== Protein content of Clostridioides difficile ATCC 9689 grown alone in reinforced clostridial medium (1 to 456 of 913) ==

Clostridioides difficile is an anaerobic, spore-forming gut pathogen that causes antibiotic-associated diarrhoea and colitis. Here the type strain ATCC 9689 was grown anaerobically for 10 h in reinforced clostridial medium in the bottom chamber of a transwell, with fresh medium in the insert, and whole-cell protein extracts were analysed. This culture serves as the monoculture reference for co-culture experiments with Bifidobacterium longum.

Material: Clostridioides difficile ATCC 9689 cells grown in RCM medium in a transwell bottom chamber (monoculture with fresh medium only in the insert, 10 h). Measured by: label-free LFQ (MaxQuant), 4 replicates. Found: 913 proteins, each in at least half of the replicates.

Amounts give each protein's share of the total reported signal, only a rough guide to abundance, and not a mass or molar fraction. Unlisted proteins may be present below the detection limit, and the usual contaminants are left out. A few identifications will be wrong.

rank	gene	name	amount (ppm)
1	slpA	S-layer protein	29000
2	nifJ	Pyruvate-flavodoxin oxidoreductase	22000
3	etfA1	Electron transfer flavoprotein subunit alpha	19000
4	tufA_2	Elongation factor Tu	19000
5	gapB	Glyceraldehyde-3-phosphate dehydrogenase	19000
6	pflD	Formate acetyltransferase	18000
7	eno	Enolase	17000
8	hadA	Isocaprenoyl-CoA:2-hydroxyisocaproate CoA-transferase	17000
9	acdB	Acyl-CoA dehydrogenase, short-chain specific	14000
10	etfB1	Electron transfer flavoprotein subunit beta	13000
11	plfB	Formate acetyltransferase	13000
12	gluD	Glutamate dehydrogenase	12000
13	CDIF1296T_02637	Translation inhibitor endoribonuclease	12000
14	hbd	3-hydroxybutyryl-CoA dehydrogenase	11000
15	ldhA	(R)-2-hydroxyisocaproate dehydrogenase	11000
16	hadB	Subunit of oxygen-sensitive 2-hydroxyisocaproyl-CoA dehydratase	11000
17	CDIF1296T_01929	Pyridine nucleotide-disulfide oxidoreductase	10000
18	bcd2	Butyryl-CoA dehydrogenase	10000
19	CDIF1296T_01544	Ruberythrin	10000
20	fba	Fructose-bisphosphate aldolase	9800
21	CDIF1296T_02740	Peptidase	9700
22	etfA2	Electron transfer flavoprotein subunit alpha	9200
23	proC2	Pyrroline-5-carboxylate reductase	9100
24	rplL	50S ribosomal protein L7/L12	9100
25	asnC	Asparagine--tRNA ligase	9000
26	CDIF1296T_01597	Ruberythrin	9000
27	pepD	Aminoacyl-histidine dipeptidase	8600
28	pgk	Phosphoglycerate kinase	7400
29	CDIF1296T_03795	Amino acid aminotransferase	6600
30	thlA1	Acetyl-CoA acetyltransferase	6200
31	groEL	60 kDa chaperonin	6200
32	ackA	Acetate kinase	6000
33	tpiA	Triosephosphate isomerase	5900
34	prdC	Electron transfer protein	5600
35	dnaK	Chaperone protein DnaK	5500
36	tdcB	L-threonine dehydratase catabolic TdcB	5500
37	CDIF1296T_02814	Phosphate propanoyltransferase	5500
38	rplQ	50S ribosomal protein L17	5400
39	rplB	50S ribosomal protein L2	5300
40	hadC	Subunit of oxygen-sensitive 2-hydroxyisocaproyl-CoA dehydratase	5200
41	prdA	Proline reductase subunit proprotein	5200
42	rplX	50S ribosomal protein L24	5200
43	rpsD	30S ribosomal protein S4	5100
44	rplJ	50S ribosomal protein L10	5000
45	glmS	Glutamine--fructose-6-phosphate aminotransferase [isomerizing]	5000
46	norV	Anaerobic nitric oxide reductase flavorubredoxin	4900
47	prdF	Proline racemase	4900
48	rpsE	30S ribosomal protein S5	4800
49	CDIF1296T_01822	Iron-sulfur cluster carrier protein	4800
50	atpD	ATP synthase subunit beta	4700
51	rpsP	30S ribosomal protein S16	4500
52	fusA	Elongation factor G	4400
53	tsf	Elongation factor Ts	4400
54	rplE	50S ribosomal protein L5	4400
55	buk	Probable butyrate kinase	4200
56	rplC	50S ribosomal protein L3	4200
57	etfB2	Electron transfer flavoprotein subunit beta	4100
58	rplD	50S ribosomal protein L4	4000
59	rplN	50S ribosomal protein L14	4000
60	CDIF1296T_00299	Cyclopropane-fatty-acyl-phospholipid synthase	3900
61	rplA	50S ribosomal protein L1	3900
62	rpmC	50S ribosomal protein L29	3800
63	rplO	50S ribosomal protein L15	3800
64	ptsH	PTS system phosphocarrier protein	3800
65	CDIF1296T_01778	Dinitrogenase iron-molybdenum cofactor	3700
66	rpsG	30S ribosomal protein S7	3700
67	tkt_1	Transketolase	3600
68	rplT	50S ribosomal protein L20	3600
69	feoB1	Ferrous iron transport protein B	3600
70	rplU	50S ribosomal protein L21	3500
71	groES	10 kDa chaperonin	3500
72	atpA	ATP synthase subunit alpha	3500
73	thrS	Threonine--tRNA ligase	3400
74	hupA	DNA-binding protein HU	3400
75	CDIF1296T_01008	5-aminoimidazole-4-carboxamide ribonucleotide transformylase	3400
76	rplK	50S ribosomal protein L11	3400
77	rpsI	30S ribosomal protein S9	3400
78	rpsH	30S ribosomal protein S8	3400
79	fldX	Flavodoxin	3300
80	rpsK	30S ribosomal protein S11	3300
81	appA	Oligopeptide ABC transporter substrate-binding protein	3200
82	rplF	50S ribosomal protein L6	3200
83	rpsO	30S ribosomal protein S15	3200
84	tig	Trigger factor	3200
85	prdB_1	Proline reductase	3100
86	CDIF1296T_00233	Subunit of oxidoreductase	3100
87	CDIF1296T_02659	Aminotransferase	3100
88	rnfC	Ion-translocating oxidoreductase complex subunit C	3100
89	rplV	50S ribosomal protein L22	3100
90	ptsI	Phosphoenolpyruvate-protein phosphotransferase	3100
91	pflE	Pyruvate formate-lyase 3 activating enzyme	2900
92	CDIF1296T_01928	Nitrite and sulfite reductase subunit	2900
93	rplM	50S ribosomal protein L13	2900
94	rpsB	30S ribosomal protein S2	2900
95	glgP	Alpha-1,4 glucan phosphorylase	2800
96	rpoA	DNA-directed RNA polymerase subunit alpha	2700
97	CDIF1296T_02298	Ferritin	2600
98	rpmD	50S ribosomal protein L30	2600
99	rpsC	30S ribosomal protein S3	2600
100	CDIF1296T_00232	Subunit of oxidoreductase	2600
101	pykF	Pyruvate kinase	2500
102	rpsS	30S ribosomal protein S19	2500
103	rpmA	50S ribosomal protein L27	2500
104	adhE_2	Aldehyde-alcohol dehydrogenase	2500
105	hemB	Delta-aminolevulinic acid dehydratase	2400
106	pgi	Glucose-6-phosphate isomerase	2400
107	CDIF1296T_01844	2-hydroxyacyl-CoA dehydratase	2400
108	ppnP	Pyrimidine/purine nucleoside phosphorylase	2300
109	CDIF1296T_02569	Histidine triad nucleotide-binding protein	2300
110	pfkA	ATP-dependent 6-phosphofructokinase	2300
111	fhs	Formate--tetrahydrofolate ligase	2300
112	rplR	50S ribosomal protein L18	2200
113	ribH	6,7-dimethyl-8-ribityllumazine synthase	2200
114	tyrR	Tyrosine--tRNA ligase	2200
115	ppaC	Pyrophosphate phospho-hydrolase	2200
116	gpmI	2,3-bisphosphoglycerate-independent phosphoglycerate mutase	2200
117	rbr_1	Rubrerythrin	2200
118	iscS2	Cysteine desulfurase IscS	2200
119	CDIF1296T_00231	2-ketoisovalerate ferredoxin reductase	2100
120	clpP1	ATP-dependent Clp protease proteolytic subunit	2100
121	rpsL	30S ribosomal protein S12	2000
122	prs	Ribose-phosphate pyrophosphokinase	2000
123	rplW	50S ribosomal protein L23	2000
124	rpsJ	30S ribosomal protein S10	2000
125	CDIF1296T_01075	30S ribosomal protein S1	1900
126	serS1	Serine--tRNA ligase	1900
127	rpsM	30S ribosomal protein S13	1900
128	aspB	Oxidoreductase	1900
129	tal1	Probable transaldolase	1900
130	CDIF1296T_01847	Uncharacterized protein	1900
131	guaB	Inosine 5-monophosphate dehydrogenase	1800
132	prdB_2	Proline reductase	1800
133	rpoB	DNA-directed RNA polymerase subunit beta	1800
134	CDIF1296T_01405	Aminotransferase	1800
135	crt2	3-hydroxybutyryl-CoA dehydratase	1800
136	adk	Adenylate kinase	1800
137	gatB	tRNA binding protein	1700
138	CDIF1296T_02280	Amino-acid ABC transporter substrate-binding protein	1700
139	proS	Proline--tRNA ligase	1700
140	cysM	O-acetylserine sulfhydrylase	1700
141	cbiF	Precorrin-4 C(11)-methyltransferase	1600
142	CDIF1296T_01609	Ferredoxin-NADP(+) reductase subunit alpha	1600
143	CDIF1296T_02460	Xaa-Pro dipeptidase	1600
144	serS2	Serine--tRNA ligase	1500
145	CDIF1296T_01197	Nitroreductase family protein	1500
146	rpsF	30S ribosomal protein S6	1500
147	rpsU	30S ribosomal protein S21	1500
148	upp	Uracil phosphoribosyltransferase	1500
149	rpe	Ribulose-phosphate 3-epimerase	1400
150	rpsT	30S ribosomal protein S20	1400
151	metG	Methionine--tRNA ligase	1400
152	ptb	Phosphate butyryltransferase	1400
153	glyS	Glycine--tRNA ligase beta subunit	1400
154	CDIF1296T_00976	Uncharacterized protein	1400
155	acpP_2	Acyl carrier protein	1400
156	CDIF1296T_02277	Amino-acid ABC transporter substrate-binding protein	1400
157	CDIF1296T_02929	S-layer protein	1400
158	hpf	Ribosome hibernation promoting factor	1400
159	CDIF1296T_00752	Uncharacterized protein	1400
160	iunH	Inosine-uridine preferring nucleoside hydrolase	1400
161	lysS	Lysine--tRNA ligase	1300
162	trxA1	Thioredoxin	1300
163	pepT	Peptidase T	1300
164	CDIF1296T_00964	Probable transcriptional regulatory protein CDIF1296T_00964	1300
165	CDIF1296T_00959	NUDIX family hydrolase	1300
166	dapA2	4-hydroxy-tetrahydrodipicolinate synthase	1300
167	glyA_1	Serine hydroxymethyltransferase	1300
168	CDIF1296T_00980	Universal stress protein	1300
169	comR	Polyribonucleotide nucleotidyltransferase	1300
170	CDIF1296T_02959	Amino acid racemase	1300
171	CDIF1296T_00131	NADP-dependent 7-alpha-hydroxysteroid dehydrogenase	1300
172	CDIF1296T_03344	UPF0597 protein CDIF1296T_03344	1300
173	CDIF1296T_03798	SirA-like protein	1200
174	guaA	GMP synthase [glutamine-hydrolyzing]	1200
175	alr	Alanine racemase	1200
176	cysS	Cysteine--tRNA ligase	1200
177	CDIF1296T_03348	Probable membrane transporter protein	1200
178	panB	3-methyl-2-oxobutanoate hydroxymethyltransferase	1200
179	nadE	NH(3)-dependent NAD(+) synthetase	1200
180	mreB2	Cell shape-determining protein MreB	1100
181	CDIF1296T_02043	F420-0--gamma-glutamyl ligase	1100
182	htpG	Heat shock protein 90	1100
183	rny	Ribonuclease Y	1100
184	ftsZ	Cell division protein FtsZ	1100
185	metE	S-adenosylmethionine synthase	1100
186	asd	Aspartate-semialdehyde dehydrogenase	1100
187	CDIF1296T_02033	Hesb/yadr/yfhf family protein	1100
188	CDIF1296T_01423	Peptidylprolyl isomerase	1100
189	CDIF1296T_02255	Glutamyl-aminopeptidase	1100
190	frr	Ribosome-recycling factor	1100
191	codY	GTP-sensing transcriptional pleiotropic repressor CodY	1100
192	rplS	50S ribosomal protein L19	1100
193	efp	Elongation factor P	1100
194	rex	Redox-sensing transcriptional repressor Rex	1100
195	gcvH	Glycine cleavage system H protein	1100
196	atpF	ATP synthase subunit b	1000
197	CDIF1296T_02625	Histidinol-phosphate aminotransferase	1000
198	CDIF1296T_03696	SEC-C motif domain protein	990
199	greA	Transcription elongation factor GreA	980
200	argS	Arginine--tRNA ligase	980
201	scrR	Sucrose operon repressor	970
202	rpoC	DNA-directed RNA polymerase subunit beta	970
203	CDIF1296T_01346	NifU-like protein	960
204	aspC	Aminotransferase	960
205	ltaE	Low-specificity L-threonine aldolase	950
206	ribA	Riboflavin biosynthesis protein RibBA	940
207	hcp	Hydroxylamine reductase	930
208	CDIF1296T_00503	Uncharacterized protein	930
209	ppiB	Peptidyl-prolyl cis-trans isomerase	910
210	ileS	Isoleucine--tRNA ligase	910
211	CDIF1296T_00904	Carbon monoxide dehydrogenase accessory protein	900
212	CDIF1296T_01047	SPFH domain/Band 7 family protein	900
213	acd	Mannosyl-glycoprotein endo-beta-N-acetylglucosamidase	890
214	CDIF1296T_02554	Ubiquitin-associated-domain-containing protein	880
215	CDIF1296T_01477	Hydrolase	880
216	CDIF1296T_01266	Acetyltransferase	880
217	CDIF1296T_01799	UPF0145 protein CDIF1296T_01799	880
218	pepI	Proline iminopeptidase	870
219	asp	Alkaline shock protein	870
220	glyQ	Glycine--tRNA ligase alpha subunit	860
221	CDIF1296T_01394	tRNA 2-selenouridine synthase	840
222	atpG	ATP synthase gamma chain	830
223	pheT	Phenylalanine--tRNA ligase beta subunit	820
224	gyrB	DNA gyrase subunit B	810
225	CDIF1296T_00084	Translation elongation factor	810
226	rplP	50S ribosomal protein L16	810
227	dnaN	Beta sliding clamp	800
228	hymA	Iron-only hydrogenase, electron-transferring subunit	790
229	hadI	Activator of 2-hydroxyisocaproyl-CoA dehydratase	770
230	leuS	Leucine--tRNA ligase	760
231	glmM	Phosphoglucosamine mutase	760
232	CDIF1296T_03400	Protease	750
233	CDIF1296T_00230	Ferredoxin	750
234	CDIF1296T_02941	Protein translocase subunit	750
235	hymC	Iron-only hydrogenase, catalytic subunit	750
236	CDIF1296T_00296	Carbon monoxide dehydrogenase	750
237	acoB	Acetoin:2,6-dichlorophenolindophenol oxidoreductase subunit beta	750
238	CDIF1296T_02284	Aromatic compounds hydrolase	740
239	CDIF1296T_00588	Radical SAM superfamily protein	740
240	gltX	Glutamate--tRNA ligase	740
241	ptsG	PTS system glucose-specific transporter subunit IIBC	730
242	atpH	ATP synthase subunit delta	730
243	infB	Translation initiation factor IF-2	720
244	hymB	Iron-only hydrogenase, electron-transferring subunit	720
245	dapD	2,3,4,5-tetrahydropyridine-2,6-dicarboxylate N-acetyltransferase	720
246	CDIF1296T_01862	B3/4 domain-containing protein	710
247	nusG	Transcription termination/antitermination protein NusG	710
248	CDIF1296T_01715	Tellurium resistance protein	710
249	feoA1	Ferrous iron transport protein A	700
250	gtaB_1	UTP--glucose-1-phosphate uridylyltransferase	700
251	alaS	Alanine--tRNA ligase	700
252	CDIF1296T_02108	Uncharacterized protein	700
253	recA	Protein RecA	690
254	prfA	Peptide chain release factor 1	670
255	CDIF1296T_02163	ABC transporter ATP-binding protein	670
256	CDIF1296T_02093	Decarboxylase	660
257	rplI	50S ribosomal protein L9	660
258	purE	N5-carboxyaminoimidazole ribonucleotide mutase	650
259	CDIF1296T_03581	Cbs domain-containing protein	650
260	CDIF1296T_01143	Phosphoesterase	640
261	pepF	Endopeptidase	640
262	CDIF1296T_01484	ATP-binding protein	630
263	ung	Uracil-DNA glycosylase	630
264	rnfB	Ion-translocating oxidoreductase complex subunit B	630
265	spo0A	Stage 0 sporulation protein A homolog	620
266	fabF	3-oxoacyl-[acyl-carrier-protein] synthase 2	620
267	CDIF1296T_01719	Tellurite resistance protein	620
268	CDIF1296T_03100	C_GCAxxG_C_C family protein	610
269	CDIF1296T_01866	Uncharacterized protein	610
270	CDIF1296T_03640	Peptidase	610
271	CDIF1296T_02777	Extracellular solute-binding protein	600
272	CDIF1296T_02430	Phosphoglucomutase	600
273	gabT	4-aminobutyrate aminotransferase	600
274	CDIF1296T_01327	Vitamin B12-dependent ribonucleotide reductase	590
275	eryC	Erythromycin biosynthesis sensory transduction protein eryc1	580
276	glnS	Glutamine--tRNA ligase	580
277	atpC	ATP synthase subunit epsilon	570
278	CDIF1296T_01007	Hydrolase	570
279	CDIF1296T_02984	Nitrilase	570
280	apt	Adenine phosphoribosyltransferase	560
281	clpC	ATP-dependent Clp protease	550
282	gyrA	DNA gyrase subunit A	550
283	dut_1	Deoxyuridine 5-triphosphate nucleotidohydrolase	550
284	argG	Argininosuccinate synthase	550
285	CDIF1296T_03800	Spore germination protein	550
286	clpX	ATP-dependent Clp protease ATP-binding subunit ClpX	550
287	CDIF1296T_00871	Phosphohydrolase	540
288	CDIF1296T_01329	FMN-dependent dehydrogenase	540
289	CDIF1296T_02674	DUF4091 domain-containing protein	540
290	rpiB1	Ribose-5-phosphate isomerase 1	530
291	CDIF1296T_00359	Uncharacterized protein	530
292	CDIF1296T_00666	Phosphoribosylaminoimidazolesuccinocarboxamide synthase	530
293	galE	UDP-glucose 4-epimerase	530
294	sdaB	L-serine dehydratase	520
295	carB_1	Carbamoyl-phosphate synthase large chain	520
296	fabG	3-oxoacyl-[acyl-carrier-protein] reductase	520
297	xpt	Xanthine phosphoribosyltransferase	520
298	folD	Bifunctional protein FolD	510
299	infA	Translation initiation factor IF-1	500
300	fabK	Trans-2-enoyl-ACP reductase	500
301	CDIF1296T_02370	Peptidase	500
302	CDIF1296T_01547	Ferrous iron transport protein	500
303	aspD	Aminotransferase	500
304	CDIF1296T_02825	Sodium:dicarboxylate symporter	500
305	CDIF1296T_01703	Nitric oxide reductase flavoprotein	490
306	dapB1	4-hydroxy-tetrahydrodipicolinate reductase	490
307	CDIF1296T_02829	Aminotransferase	490
308	CDIF1296T_02852	Surface protein	490
309	proC1	Pyrroline-5-carboxylate reductase	480
310	CDIF1296T_02839	Amidohydrolase	480
311	trpS	Tryptophan--tRNA ligase	480
312	fur	Ferric uptake regulation protein	480
313	fliC	Flagellin	480
314	CDIF1296T_00995	Oxidative stress protein	480
315	cbiC	Cobalt-precorrin-8X methylmutase	480
316	CDIF1296T_00031	Nucleoid-associated protein CDIF1296T_00031	480
317	pyrE	Orotate phosphoribosyltransferase	480
318	cinA	Putative competence-damage inducible protein	470
319	def2	Peptide deformylase	470
320	opuCA	Glycine betaine/carnitine/choline ABC transporter ATP-binding protein	470
321	CDIF1296T_03274	Phosphatidylethanolamine-binding regulatory protein	460
322	aspS	Aspartate--tRNA ligase	460
323	rbo	Desulfoferrodoxin	460
324	CDIF1296T_01539	Penicillin-binding protein	460
325	mutS2	Endonuclease MutS2	460
326	fabD	Malonyl CoA-acyl carrier protein transacylase	450
327	acoA	Acetoin:2,6-dichlorophenolindophenol oxidoreductase subunit alpha	450
328	valS	Valine--tRNA ligase	450
329	nusA	Transcription termination/antitermination protein NusA	450
330	nrdD_1	Anaerobic ribonucleoside triphosphate reductase	450
331	cbiK	Sirohydrochlorin cobaltochelatase	450
332	grpE	Protein GrpE	440
333	pyrH	Uridylate kinase	440
334	dapA1	4-hydroxy-tetrahydrodipicolinate synthase	440
335	CDIF1296T_00885	Phosphate butyryltransferase	440
336	CDIF1296T_01031	Macro domain-containing protein	440
337	CDIF1296T_02967	Aminotransferase	440
338	purA	Adenylosuccinate synthetase	430
339	CDIF1296T_03689	GntR family transcriptional regulator	430
340	secA2	Protein translocase subunit SecA	430
341	CDIF1296T_01003	Acetyltransferase	430
342	CDIF1296T_03734	SufBD protein	430
343	CDIF1296T_02117	ABC transporter ATP-binding protein	430
344	CDIF1296T_01769	Radical SAM superfamily protein	420
345	CDIF1296T_03045	B3/4 domain-containing protein	420
346	floX	Flavodoxin	420
347	murA	UDP-N-acetylglucosamine 1-carboxyvinyltransferase	420
348	ssb_1	Single-stranded DNA-binding protein	420
349	CDIF1296T_02905	Cell surface protein	420
350	CDIF1296T_03801	Selenocysteine lyase	420
351	acoL	Dihydrolipoyl dehydrogenase	420
352	deoD	Purine nucleoside phosphorylase	410
353	CDIF1296T_02599	DUF2156 domain-containing protein	410
354	CDIF1296T_00091	PIN/TRAM domain-containing protein	410
355	CDIF1296T_02751	Pyridoxal phosphate homeostasis protein	400
356	clpB	Chaperone protein ClpB	400
357	secA1	Protein translocase subunit SecA	400
358	opuCC	Glycine betaine/carnitine/choline ABC transporter substrate-binding protein	390
359	dnaJ	Chaperone protein DnaJ	390
360	ppdK	Pyruvate, phosphate dikinase	390
361	CDIF1296T_03080	Iron ABC transporter substrate-binding protein	390
362	prmA	Ribosomal protein L11 methyltransferase	390
363	murC	UDP-N-acetylmuramate--L-alanine ligase	390
364	pheS	Phenylalanine--tRNA ligase alpha subunit	380
365	bglG1	Transcription antiterminator	380
366	folK	2-amino-4-hydroxy-6-hydroxymethyldihydropteridine pyrophosphokinase	380
367	oppA	Oligopeptide ABC transporter substrate-binding protein	380
368	CDIF1296T_00703	Ornithine cyclodeaminase	380
369	CDIF1296T_00539	Heavy-metal-transporting ATPase	370
370	CDIF1296T_01986	Phage-related cell wall hydrolase	370
371	CDIF1296T_01064	UPF0371 protein CDIF1296T_01064	370
372	asnA	Aspartate--ammonia ligase	370
373	CDIF1296T_01565	Transcriptional regulator	360
374	bipA	50S ribosomal subunit assembly factor BipA	360
375	trxB1	Thioredoxin reductase	360
376	dapB2	4-hydroxy-tetrahydrodipicolinate reductase	360
377	rpoD1	RNA polymerase sigma factor SigA	360
378	CDIF1296T_01595	Polysaccharide deacetylase	360
379	CDIF1296T_01806	Uncharacterized protein	360
380	coaX	Type III pantothenate kinase	360
381	CDIF1296T_03837	StbA family protein	350
382	CDIF1296T_02851	Uncharacterized protein	350
383	lon	Lon protease	350
384	sseA	3-mercaptopyruvate sulfurtransferase	350
385	infC	Translation initiation factor IF-3	350
386	uppS_1	Isoprenyl transferase	350
387	CDIF1296T_03667	Signal peptidase II	340
388	CDIF1296T_02747	Cell-division initiation protein	340
389	CDIF1296T_00905	Uncharacterized protein	340
390	thiH_2	Thiamine biosynthesis protein ThiH	340
391	CDIF1296T_03355	Uncharacterized protein	340
392	dltA	D-alanine--D-alanyl carrier protein ligase	340
393	CDIF1296T_03663	AsnC family transcriptional regulator	340
394	glmU	Bifunctional protein GlmU	340
395	murB	UDP-N-acetylenolpyruvoylglucosamine reductase	340
396	gtaB_2	UTP--glucose-1-phosphate uridylyltransferase	340
397	CDIF1296T_02377	PTS system transporter subunit IIBC	340
398	CDIF1296T_02578	ABC transporter ATP-binding protein	340
399	CDIF1296T_03735	ABC transporter ATP-binding protein	340
400	CDIF1296T_01931	Tellurium resistance protein	340
401	CDIF1296T_03570	IclR family transcriptional regulator	340
402	thrC	Threonine synthase	340
403	cobB	NAD-dependent protein deacetylase	340
404	CDIF1296T_02156	Outer membrane protein/protective antigen OMA87	330
405	CDIF1296T_00704	Lipoprotein	330
406	jag	SpoIIIJ-associated protein	330
407	CDIF1296T_01233	Radical SAM-linked protein	330
408	feoB3	Ferrous iron transport protein B	330
409	CDIF1296T_02889	Radical SAM family protein	330
410	CDIF1296T_01716	Tellurium resistance protein	320
411	bcp	Thiol peroxidase	320
412	prsA	Peptidylprolyl isomerase	320
413	CDIF1296T_02171	Chromosome segregation protein	320
414	obg		320
415	murF	UDP-N-acetylmuramoyl-tripeptide--D-alanyl-D-alanine ligase	320
416	murG	UDP-N-acetylglucosamine--N-acetylmuramyl-(pentapeptide) pyrophosphoryl-undecaprenol N-acetylglucosamine transferase	320
417	ribB	Riboflavin synthase subunit alpha	320
418	rnj	Ribonuclease J	310
419	dhaT	1,3-propanediol dehydrogenase	310
420	CDIF1296T_02895	Phospholipase	310
421	CDIF1296T_02257	ATP/GTP-binding protein	300
422	CDIF1296T_02924	Cell surface protein	300
423	mcsB	Protein-arginine kinase	300
424	CDIF1296T_01458	Endoribonuclease	300
425	CDIF1296T_02686	Phosphatase	290
426	CDIF1296T_02071	Thiamine_BP domain-containing protein	290
427	CDIF1296T_01895	DNA primase	290
428	hpt_1	Hypoxanthine phosphoribosyltransferase	290
429	divIVB	Cell division inhibitor MinD	290
430	CDIF1296T_phi141	Uncharacterized protein	290
431	CDIF1296T_01602	ABC transporter permease	280
432	pyrK	Dihydroorotate dehydrogenase electron transfer subunit	280
433	CDIF1296T_03022	Uncharacterized protein	280
434	CDIF1296T_01096	NAD-dependent malic enzyme	280
435	cobT	Nicotinate-nucleotide--dimethylbenzimidazole phosphoribosyltransferase	280
436	CDIF1296T_01568	HSDR_N_2 domain-containing protein	280
437	CDIF1296T_02159	Transcriptional regulator	280
438	tgt	Queuine tRNA-ribosyltransferase	270
439	fumA	Fumarate hydratase	270
440	cspB	Cold shock protein	270
441	hisS	Histidine--tRNA ligase	270
442	CDIF1296T_02847	Cell surface protein	270
443	CDIF1296T_00720	Aldo/keto reductase	270
444	purH	Bifunctional purine biosynthesis protein PurH	260
445	fdhA	L-seryl-tRNA(Sec) selenium transferase	260
446	CDIF1296T_01691	Amidohydrolase	260
447	CDIF1296T_00725	Putative tRNA (cytidine(34)-2-O)-methyltransferase	260
448	gcvT	Multifunctional fusion protein	260
449	purD	Phosphoribosylamine--glycine ligase	260
450	rnfG	Ion-translocating oxidoreductase complex subunit G	260
451	ychF	Ribosome-binding ATPase YchF	260
452	purC	Phosphoribosylaminoimidazole-succinocarboxamide synthase	260
453	pyc	Pyruvate carboxylase	260
454	CDIF1296T_03340	Somatin-like protein	260
455	CDIF1296T_01717	P-type Ca(2+) transporter	250
456	murD	UDP-N-acetylmuramoylalanine--D-glutamate ligase	250

The surface-layer protein SlpA heads the list, followed by pyruvate-flavodoxin oxidoreductase and enzymes of glycolysis. Also prominent are enzymes of Stickland amino-acid fermentation, including the leucine reduction branch (HadA, HadB, HadC, LdhA) and proline reduction (proline reductase subunit PrdA and proline racemase PrdF). The butyrate pathway is well represented too (Hbd, Bcd2, ThlA1 and electron transfer flavoproteins).